**GFP-PARP2 interaction partners in UV-C-irradiated versus unirradiated human U2OS cells**

Human U2OS osteosarcoma cells carrying a Flp-In site stably expressed GFP-tagged PARP2. The cells were either mock treated or exposed to UV-C (20 J/m2) and harvested one hour later. PARP2 was then isolated from nuclease-treated lysates with anti-GFP beads. PARP2, like PARP1, is a DNA-damage-activated poly(ADP-ribose) polymerase, and the poly(ADP-ribose) chains it makes recruit repair enzymes and chromatin remodelers to damaged DNA.

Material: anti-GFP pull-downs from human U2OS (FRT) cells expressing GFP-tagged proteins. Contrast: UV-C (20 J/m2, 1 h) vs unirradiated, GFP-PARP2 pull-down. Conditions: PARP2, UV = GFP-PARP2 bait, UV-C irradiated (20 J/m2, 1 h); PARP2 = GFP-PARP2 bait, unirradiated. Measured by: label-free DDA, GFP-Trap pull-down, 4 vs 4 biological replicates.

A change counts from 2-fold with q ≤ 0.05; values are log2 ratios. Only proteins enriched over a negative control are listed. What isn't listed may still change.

Of 877 proteins compared, 22 were higher and 2 lower in “PARP2, UV” than in “PARP2”.

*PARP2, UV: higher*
Y-box-binding protein 1 (YBX1): +3.3, 4/4 agree; Barrier-to-autointegration factor (BANF1): +2.2, 4/4 agree; DNA polymerase beta (POLB): +1.7, 4/4 agree; Chromosome alignment-maintaining phosphoprotein 1 (CHAMP1): +1.7, 4/4 agree; Hepatoma-derived growth factor-related protein 2 (HDGFL2): +1.6, 4/4 agree; Transcription intermediary factor 1-beta (TRIM28): +1.6, 4/4 agree; Histone H2B type 2-E (H2BC21/H2BC3/H2BC17/…): +1.6, 4/4 agree; Histone H2A.V (H2AZ2/H2AZ1): +1.5, 4/4 agree.
Zinc finger MYM-type protein 3 (ZMYM3): +1.5, 4/4 agree; Proline-, glutamic acid- and leucine-rich protein 1 (PELP1): +1.5, 4/4 agree; Chromodomain-helicase-DNA-binding protein 4 (CHD4): +1.4, 4/4 agree; SWI/SNF-related matrix-associated actin-dependent regulator of chromatin subfamily A member 5 (SMARCA5): +1.4, 4/4 agree; RNA-binding motif protein, X chromosome (RBMX): +1.4, 4/4 agree; Poly [ADP-ribose] polymerase 1 (PARP1): +1.3, 4/4 agree; DNA (cytosine-5)-methyltransferase 3A (DNMT3A): +1.3, 4/4 agree; Chromobox protein homolog 1 (CBX1): +1.2, 4/4 agree.
DNA ligase 3 (LIG3): +1.2, 4/4 agree; Small ribosomal subunit protein uS12 (RPS23): +1.1, 4/4 agree; Histone deacetylase complex subunit SAP18 (SAP18): +1.1, 4/4 agree; Small ribosomal subunit protein eS24 (RPS24): +1.1, 4/4 agree; Pogo transposable element with ZNF domain (POGZ): +1.1, 4/4 agree; Histone H4 (H4C1): +1.0, 4/4 agree.

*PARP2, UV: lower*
Nestin (NES): -1.1, 3/3 agree.

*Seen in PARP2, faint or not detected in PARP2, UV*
Ninein (NIN): 4/4 replicates.

After irradiation, more PARP1 and more of the base excision repair enzymes DNA polymerase beta and DNA ligase 3 co-purify with PARP2. So do the chromatin remodelers CHD4 and SMARCA5 and several core histones. This fits a damage-triggered poly(ADP-ribose) response, but these are co-purification levels, so part of the gain may be indirect binding through poly(ADP-ribose) chains or co-captured chromatin rather than direct contact with PARP2.